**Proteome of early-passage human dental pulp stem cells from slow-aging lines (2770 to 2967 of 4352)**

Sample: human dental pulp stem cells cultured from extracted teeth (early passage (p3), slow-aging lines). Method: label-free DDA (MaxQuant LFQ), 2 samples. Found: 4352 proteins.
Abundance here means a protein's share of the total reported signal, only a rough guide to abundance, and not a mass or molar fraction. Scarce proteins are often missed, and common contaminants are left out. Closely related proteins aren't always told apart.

- Dolichyl-diphosphooligosaccharide--protein glycosyltransferase subunit STT3B (STT3B) [Q8TCJ2] — 10 ppm
- Protein pelota homolog (PELO) [Q9BRX2] — 10 ppm
- Proteasome maturation protein (POMP) [Q9Y244] — 10 ppm
- Ras-related protein R-Ras2 (RRAS2) [P62070] — 10 ppm
- Peptidyl-prolyl cis-trans isomerase E (PPIE) [Q9UNP9] — 10 ppm
- Nicastrin (NCSTN) [Q92542] — 10 ppm
- Ras-related protein Rab-22A (RAB22A) [Q9UL26] — 10 ppm
- Cell death regulator Aven (AVEN) [Q9NQS1] — 10 ppm
- Syntaxin-5 (STX5) [Q13190] — 10 ppm
- U2 snRNP-associated SURP motif-containing protein (U2SURP) [O15042] — 10 ppm
- Matrix-remodeling-associated protein 7 (MXRA7) [P84157] — 10 ppm
- Lysine-specific histone demethylase 1A (KDM1A) [O60341] — 10 ppm
- Transmembrane 9 superfamily member 2 (TM9SF2) [Q99805] — 10 ppm
- E3 ubiquitin-protein ligase DTX3L (DTX3L) [Q8TDB6] — 10 ppm
- Cyclin-dependent kinase 5 (CDK5) [Q00535] — 10 ppm
- Core-binding factor subunit beta (CBFB) [Q13951] — 10 ppm
- DNA-3-methyladenine glycosylase (MPG) [P29372] — 10 ppm
- Leucine zipper transcription factor-like protein 1 (LZTFL1) [Q9NQ48] — 10 ppm
- F-box only protein 7 (FBXO7) [Q9Y3I1] — 10 ppm
- Tensin-1 (TNS1) [Q9HBL0] — 10 ppm
- Slit homolog 2 protein (SLIT2) [O94813] — 10 ppm
- Peptide-N(4)-(N-acetyl-beta-glucosaminyl)asparagine amidase (NGLY1) [Q96IV0] — 10 ppm
- Integrin beta-5 (ITGB5) [P18084] — 10 ppm
- Protein VAC14 homolog (VAC14) [Q08AM6] — 9.9 ppm
- Neurotrimin (NTM) [Q9P121] — 9.9 ppm
- CD63 antigen (CD63) [P08962] — 9.9 ppm
- Protein ZNRD2 (ZNRD2) [O60232] — 9.9 ppm
- Striatin-4 (STRN4) [Q9NRL3] — 9.9 ppm
- Pre-rRNA-processing protein TSR1 homolog (TSR1) [Q2NL82] — 9.9 ppm
- ATP-dependent RNA helicase DDX18 (DDX18) [Q9NVP1] — 9.8 ppm
- Methylthioribose-1-phosphate isomerase (MRI1) [Q9BV20] — 9.8 ppm
- Bifunctional arginine demethylase and lysyl-hydroxylase JMJD6 (JMJD6) [Q6NYC1] — 9.8 ppm
- Aggrecan core protein (ACAN) [P16112] — 9.8 ppm
- Tumor necrosis factor receptor type 1-associated DEATH domain protein (TRADD) [Q15628] — 9.8 ppm
- Nucleoporin p58/p45 (NUP58) [Q9BVL2] — 9.8 ppm
- Cysteine desulfurase (NFS1) [Q9Y697] — 9.8 ppm
- Large ribosomal subunit protein uL3m (MRPL3) [P09001] — 9.8 ppm
- Small ribosomal subunit protein mS31 (MRPS31) [Q92665] — 9.8 ppm
- tRNA (34-2'-O)-methyltransferase regulator WDR6 (WDR6) [Q9NNW5] — 9.8 ppm
- Coiled-coil domain-containing protein 93 (CCDC93) [Q567U6] — 9.8 ppm
- Transmembrane protein 33 (TMEM33) [P57088] — 9.8 ppm
- Serine/threonine-protein phosphatase 6 regulatory subunit 1 (PPP6R1) [Q9UPN7] — 9.7 ppm
- EPM2A-interacting protein 1 (EPM2AIP1) [Q7L775] — 9.7 ppm
- Nucleoside diphosphate kinase 3 (NME3) [Q13232] — 9.7 ppm
- Cerebral cavernous malformations 2 protein (CCM2) [Q9BSQ5] — 9.7 ppm
- Protein HEXIM1 (HEXIM1) [O94992] — 9.7 ppm
- Transducin beta-like protein 2 (TBL2) [Q9Y4P3] — 9.7 ppm
- PX domain-containing protein kinase-like protein (PXK) [Q7Z7A4] — 9.7 ppm
- Peptidyl-prolyl cis-trans isomerase FKBP8 (FKBP8) [Q14318] — 9.7 ppm
- Cyclin-D1-binding protein 1 (CCNDBP1) [O95273] — 9.7 ppm
- Treacle protein (TCOF1) [Q13428] — 9.7 ppm
- TSC22 domain family protein 4 (TSC22D4) [Q9Y3Q8] — 9.7 ppm
- Coiled-coil domain-containing protein 9B (CCDC9B) [Q6ZUT6] — 9.7 ppm
- ATP-dependent RNA helicase DHX30 (DHX30) [Q7L2E3] — 9.7 ppm
- Multidrug resistance-associated protein 1 (ABCC1) [P33527] — 9.6 ppm
- Cleavage stimulation factor subunit 2 (CSTF2) [P33240] — 9.6 ppm
- Protein LSM14 homolog B (LSM14B) [Q9BX40] — 9.6 ppm
- Lysosomal acid phosphatase (ACP2) [P11117] — 9.6 ppm
- Tubulin alpha chain-like 3 (TUBAL3) [A6NHL2] — 9.6 ppm
- Bromodomain-containing protein 4 (BRD4) [O60885] — 9.6 ppm
- Ribosome biogenesis protein BOP1 (BOP1) [Q14137] — 9.6 ppm
- Serine/threonine-protein kinase D1 (PRKD1) [Q15139] — 9.5 ppm
- Large ribosomal subunit protein uL4m (MRPL4) [Q9BYD3] — 9.5 ppm
- Death-associated protein kinase 3 (DAPK3) [O43293] — 9.5 ppm
- Exosome complex component MTR3 (EXOSC6) [Q5RKV6] — 9.5 ppm
- Haloacid dehalogenase-like hydrolase domain-containing protein 2 (HDHD2) [Q9H0R4] — 9.5 ppm
- PDZ domain-containing protein 11 (PDZD11) [Q5EBL8] — 9.5 ppm
- CD99 antigen-like protein 2 (CD99L2) [Q8TCZ2] — 9.5 ppm
- Ras-related protein Rab-13 (RAB13) [P51153] — 9.5 ppm
- Carnitine O-palmitoyltransferase 1, liver isoform (CPT1A) [P50416] — 9.5 ppm
- Cadherin-2 (CDH2) [P19022] — 9.5 ppm
- Ribonucleoside-diphosphate reductase subunit M2 B (RRM2B) [Q7LG56] — 9.5 ppm
- Squalene synthase (FDFT1) [P37268] — 9.5 ppm
- Nucleoporin Nup37 (NUP37) [Q8NFH4] — 9.5 ppm
- Pyrroline-5-carboxylate reductase 3 (PYCR3) [Q53H96] — 9.5 ppm
- Ferrochelatase, mitochondrial (FECH) [P22830] — 9.4 ppm
- Eukaryotic translation initiation factor 2D (EIF2D) [P41214] — 9.4 ppm
- SAM and SH3 domain-containing protein 1 (SASH1) [O94885] — 9.4 ppm
- Ubiquitin conjugation factor E4 A (UBE4A) [Q14139] — 9.4 ppm
- Cilia- and flagella-associated protein 20 (CFAP20) [Q9Y6A4] — 9.4 ppm
- DNA repair protein XRCC1 (XRCC1) [P18887] — 9.4 ppm
- COP9 signalosome complex subunit 7b (COPS7B) [Q9H9Q2] — 9.4 ppm
- Transient receptor potential cation channel subfamily V member 2 (TRPV2) [Q9Y5S1] — 9.4 ppm
- NADH dehydrogenase [ubiquinone] 1 alpha subcomplex subunit 6 (NDUFA6) [P56556] — 9.4 ppm
- FAS-associated factor 1 (FAF1) [Q9UNN5] — 9.4 ppm
- Nucleotide triphosphate diphosphatase NUDT15 (NUDT15) [Q9NV35] — 9.3 ppm
- Pyrroline-5-carboxylate reductase 2 (PYCR2) [Q96C36] — 9.3 ppm
- Segment polarity protein dishevelled homolog DVL-2 (DVL2) [O14641] — 9.3 ppm
- Docking protein 1 (DOK1) [Q99704] — 9.3 ppm
- Histamine N-methyltransferase (HNMT) [P50135] — 9.3 ppm
- Xaa-Arg dipeptidase (PM20D2) [Q8IYS1] — 9.3 ppm
- AP-1 complex subunit sigma-2 (AP1S2) [P56377] — 9.3 ppm
- ATP synthase F(0) complex subunit g, mitochondrial (ATP5MG) [O75964] — 9.3 ppm
- GPN-loop GTPase 1 (GPN1) [Q9HCN4] — 9.3 ppm
- Multivesicular body subunit 12A (MVB12A) [Q96EY5] — 9.3 ppm
- Structural maintenance of chromosomes protein 1A (SMC1A) [Q14683] — 9.3 ppm
- Calcineurin B homologous protein 1 (CHP1) [Q99653] — 9.3 ppm
- 72 kDa type IV collagenase (MMP2) [P08253] — 9.3 ppm
- Gasdermin-D (GSDMD) [P57764] — 9.3 ppm
- Protein transport protein Sec23B (SEC23B) [Q15437] — 9.2 ppm
- Sideroflexin-1 (SFXN1) [Q9H9B4] — 9.2 ppm
- Retinol dehydrogenase 11 (RDH11) [Q8TC12] — 9.2 ppm
- SNW domain-containing protein 1 (SNW1) [Q13573] — 9.2 ppm
- Large ribosomal subunit protein mL40 (MRPL40) [Q9NQ50] — 9.2 ppm
- Cap-specific mRNA (nucleoside-2'-O-)-methyltransferase 1 (CMTR1) [Q8N1G2] — 9.2 ppm
- Large ribosomal subunit protein bL19m (MRPL19) [P49406] — 9.2 ppm
- Protein dpy-30 homolog (DPY30) [Q9C005] — 9.2 ppm
- Shiftless antiviral inhibitor of ribosomal frameshifting protein (SHFL) [Q9NUL5] — 9.2 ppm
- Cell migration-inducing and hyaluronan-binding protein (CEMIP) [Q8WUJ3] — 9.2 ppm
- Signal transducer and activator of transcription 5B (STAT5B) [P51692] — 9.2 ppm
- Small ribosomal subunit protein mS23 (MRPS23) [Q9Y3D9] — 9.2 ppm
- Large ribosomal subunit protein mL44 (MRPL44) [Q9H9J2] — 9.1 ppm
- Beta-catenin-like protein 1 (CTNNBL1) [Q8WYA6] — 9.1 ppm
- Metastasis-associated protein MTA2 (MTA2) [O94776] — 9.1 ppm
- Alpha-ketoglutarate dehydrogenase component 4 (KGD4) [P82909] — 9.1 ppm
- Synaptojanin-1 (SYNJ1) [O43426] — 9.1 ppm
- Charged multivesicular body protein 1a (CHMP1A) [Q9HD42] — 9.1 ppm
- Arf-GAP with SH3 domain, ANK repeat and PH domain-containing protein 2 (ASAP2) [O43150] — 9.1 ppm
- Proliferation marker protein Ki-67 (MKI67) [P46013] — 9 ppm
- Secernin-3 (SCRN3) [Q0VDG4] — 9 ppm
- cAMP-regulated phosphoprotein 19 (ARPP19) [P56211] — 9 ppm
- Vacuolar protein sorting-associated protein 37A (VPS37A) [Q8NEZ2] — 9 ppm
- E3 ubiquitin-protein ligase HECTD3 (HECTD3) [Q5T447] — 9 ppm
- 5'-nucleotidase domain-containing protein 3 (NT5DC3) [Q86UY8] — 9 ppm
- Protein RRP5 homolog (PDCD11) [Q14690] — 9 ppm
- E3 ubiquitin-protein ligase TRIM47 (TRIM47) [Q96LD4] — 9 ppm
- Ubiquinol-cytochrome c reductase complex assembly factor 2 (UQCC2) [Q9BRT2] — 9 ppm
- Neurofibromin (NF1) [P21359] — 9 ppm
- Forkhead box protein K1 (FOXK1) [P85037] — 8.9 ppm
- Erlin-1 (ERLIN1) [O75477] — 8.9 ppm
- Rho guanine nucleotide exchange factor 10 (ARHGEF10) [O15013] — 8.9 ppm
- Cadherin-6 (CDH6) [P55285] — 8.9 ppm
- 5'-deoxynucleotidase HDDC2 (HDDC2) [Q7Z4H3] — 8.9 ppm
- Exocyst complex component 8 (EXOC8) [Q8IYI6] — 8.9 ppm
- Sorting nexin-21 (SNX21) [Q969T3] — 8.9 ppm
- Coatomer subunit gamma-2 (COPG2) [Q9UBF2] — 8.8 ppm
- Regulation of nuclear pre-mRNA domain-containing protein 2 (RPRD2) [Q5VT52] — 8.8 ppm
- SLIT-ROBO Rho GTPase-activating protein 2 (SRGAP2/SRGAP2B/SRGAP2C) [O75044] — 8.8 ppm
- Myotubularin-related protein 9 (MTMR9) [Q96QG7] — 8.8 ppm
- Calcium load-activated calcium channel (TMCO1) [Q9UM00] — 8.8 ppm
- MICAL-like protein 1 (MICALL1) [Q8N3F8] — 8.7 ppm
- Very-long-chain enoyl-CoA reductase (TECR) [Q9NZ01] — 8.7 ppm
- Alpha-L-iduronidase (IDUA) [P35475] — 8.7 ppm
- Small ribosomal subunit protein mS22 (MRPS22) [P82650] — 8.7 ppm
- DNA-directed RNA polymerases I, II, and III subunit RPABC1 (POLR2E) [P19388] — 8.7 ppm
- Armadillo repeat-containing X-linked protein 3 (ARMCX3) [Q9UH62] — 8.7 ppm
- Dynein axonemal assembly factor 5 (DNAAF5) [Q86Y56] — 8.7 ppm
- BAG family molecular chaperone regulator 5 (BAG5) [Q9UL15] — 8.7 ppm
- Trafficking protein particle complex subunit 12 (TRAPPC12) [Q8WVT3] — 8.7 ppm
- Transforming growth factor-beta receptor-associated protein 1 (TGFBRAP1) [Q8WUH2] — 8.7 ppm
- Sulfhydryl oxidase 1 (QSOX1) [O00391] — 8.7 ppm
- Peptidyl-tRNA hydrolase 2, mitochondrial (PTRH2) [Q9Y3E5] — 8.7 ppm
- Protein argonaute-2 (AGO2) [Q9UKV8] — 8.7 ppm
- E3 ubiquitin-protein ligase RNF126 (RNF126) [Q9BV68] — 8.7 ppm
- E3 ubiquitin-protein ligase NEDD4-like (NEDD4L) [Q96PU5] — 8.6 ppm
- Discoidin domain-containing receptor 2 (DDR2) [Q16832] — 8.6 ppm
- Protein Wnt-5b (WNT5B) [Q9H1J7] — 8.6 ppm
- Eukaryotic translation initiation factor 4E type 2 (EIF4E2) [O60573] — 8.6 ppm
- Limbic system-associated membrane protein (LSAMP) [Q13449] — 8.6 ppm
- Inositol-3-phosphate synthase 1 (ISYNA1) [Q9NPH2] — 8.6 ppm
- Golgi integral membrane protein 4 (GOLIM4) [O00461] — 8.6 ppm
- SLIT-ROBO Rho GTPase-activating protein 1 (SRGAP1) [Q7Z6B7] — 8.5 ppm
- Serine palmitoyltransferase 1 (SPTLC1) [O15269] — 8.5 ppm
- SRSF protein kinase 1 (SRPK1) [Q96SB4] — 8.5 ppm
- UDP-N-acetylhexosamine pyrophosphorylase-like protein 1 (UAP1L1) [Q3KQV9] — 8.5 ppm
- Nuclear factor of activated T-cells, cytoplasmic 4 (NFATC4) [Q14934] — 8.5 ppm
- Pre-mRNA-splicing factor ATP-dependent RNA helicase DHX16 (DHX16) [O60231] — 8.5 ppm
- Protein-lysine N-trimethyltransferase SMYD5 (SMYD5) [Q6GMV2] — 8.5 ppm
- Casein kinase I isoform alpha (CSNK1A1) [P48729] — 8.5 ppm
- L-xylulose reductase (DCXR) [Q7Z4W1] — 8.5 ppm
- Sperm-associated antigen 7 (SPAG7) [O75391] — 8.4 ppm
- RNA-binding protein 10 (RBM10) [P98175] — 8.4 ppm
- Protein MIX23 (MIX23) [Q4VC31] — 8.4 ppm
- Protein numb homolog (NUMB) [P49757] — 8.4 ppm
- Intracellular hyaluronan-binding protein 4 (HABP4) [Q5JVS0] — 8.4 ppm
- Small ribosomal subunit protein mS27 (MRPS27) [Q92552] — 8.4 ppm
- Sterol-4-alpha-carboxylate 3-dehydrogenase, decarboxylating (NSDHL) [Q15738] — 8.4 ppm
- Paired mesoderm homeobox protein 1 (PRRX1) [P54821] — 8.4 ppm
- MKI67 FHA domain-interacting nucleolar phosphoprotein (NIFK) [Q9BYG3] — 8.4 ppm
- Diphthine methyl ester synthase (DPH5) [Q9H2P9] — 8.4 ppm
- Protein LBH (LBH) [Q53QV2] — 8.3 ppm
- Importin-8 (IPO8) [O15397] — 8.3 ppm
- Conserved oligomeric Golgi complex subunit 8 (COG8) [Q96MW5] — 8.3 ppm
- Cancer-related nucleoside-triphosphatase (NTPCR) [Q9BSD7] — 8.3 ppm
- Glucose-induced degradation protein 8 homolog (GID8) [Q9NWU2] — 8.3 ppm
- Peroxisomal membrane protein PEX14 (PEX14) [O75381] — 8.3 ppm
- Striatin-interacting protein 1 (STRIP1) [Q5VSL9] — 8.3 ppm
- Nuclear receptor corepressor 1 (NCOR1) [O75376] — 8.3 ppm
- Protein phosphatase inhibitor 2 family member B (PPP1R2B/PPP1R2) [Q6NXS1] — 8.3 ppm, found in 1 of 2
- tRNA N6-adenosine threonylcarbamoyltransferase (OSGEP) [Q9NPF4] — 8.3 ppm
- Deoxycytidine kinase (DCK) [P27707] — 8.3 ppm
- Large ribosomal subunit protein mL38 (MRPL38) [Q96DV4] — 8.3 ppm
- Gap junction alpha-1 protein (GJA1) [P17302] — 8.3 ppm, found in 1 of 2
- Transcriptional repressor p66-beta (GATAD2B) [Q8WXI9] — 8.3 ppm
- Histidine--tRNA ligase, mitochondrial (HARS2) [P49590] — 8.3 ppm
- 5'-AMP-activated protein kinase subunit beta-1 (PRKAB1) [Q9Y478] — 8.3 ppm
- EKC/KEOPS complex subunit TP53RK (TP53RK) [Q96S44] — 8.3 ppm
- Myeloid differentiation primary response protein MyD88 (MYD88) [Q99836] — 8.3 ppm